**Macaca mulatta HSPA5 (Endoplasmic reticulum chaperone BIP)**

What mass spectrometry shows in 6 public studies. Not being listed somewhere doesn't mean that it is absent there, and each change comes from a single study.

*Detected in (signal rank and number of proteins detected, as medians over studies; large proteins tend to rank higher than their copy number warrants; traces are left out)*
pancreas: rank 21 of 5300 (1 study)
thyroid gland: rank 28 of 5000 (1 study)
pituitary gland: rank 37 of 7200 (1 study)
duodenum: rank 81 of 5900 (1 study)
spleen: rank 93 of 6400 (1 study)
liver: rank 110 of 4900 (1 study)
stomach: rank 130 of 6600 (1 study)
adrenal gland: rank 150 of 7100 (1 study)
cecum: rank 150 of 6500 (1 study)
ovary: rank 150 of 4400 (1 study)
skin of back: rank 180 of 5300 (1 study)
ileocecum: rank 200 of 5300 (1 study)
lung: rank 230 of 6200 (1 study)
thymus: rank 250 of 6800 (1 study)
seminal plasma: rank 120 of 1600 (1 study)
uterus: rank 230 of 4800 (1 study)
aortic arch: rank 250 of 4800 (1 study)
fallopian tube: rank 310 of 6400 (1 study)
frontal pole: rank 330 of 6000 (1 study)
kidney: rank 340 of 5900 (1 study)
hypothalamus: rank 370 of 6100 (1 study)
carotid artery: rank 320 of 4500 (1 study)
hippocampus: rank 450 of 5800 (1 study)
facial skin: rank 350 of 3400 (1 study)
femoral vein: rank 370 of 3300 (1 study)
superior temporal gyrus: rank 520 of 6000 (1 study)
supramarginal gyrus: rank 540 of 6200 (1 study)
femoral artery: rank 490 of 3500 (1 study)
entorhinal cortex: rank 320 of 1300 (1 study)
primary visual cortex: rank 330 of 1200 (1 study)
heart: rank 620 of 3300 (1 study)
skeletal muscle: rank 500 of 2000 (1 study)
cerebrospinal fluid: rank 310 of 750 (1 study)
dorsolateral prefrontal cortex: rank 430 of 1100 (1 study)

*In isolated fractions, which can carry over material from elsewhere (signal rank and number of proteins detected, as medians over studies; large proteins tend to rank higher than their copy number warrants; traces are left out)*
prefrontal cortex, heat-stable fraction: rank 110 of 1200 (1 study)
amniotic fluid, depleted of abundant proteins: rank 150 of 1300 (1 study)